Title: Cer 17:0;O/16:0

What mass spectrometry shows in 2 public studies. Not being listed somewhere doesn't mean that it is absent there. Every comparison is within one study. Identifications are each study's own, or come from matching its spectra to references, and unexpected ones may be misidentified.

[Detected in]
- subcutaneous adipose tissue (Homo sapiens) — 1 study
- visceral adipose tissue (Homo sapiens) — 1 study
- CD8+ T cells (Mus musculus) — 1 study

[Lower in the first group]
- phosphoethanolamine (3 days) vs control medium [activated OT-I CD8+ T cells from mice expanded in culture]: 2.1x (n=5)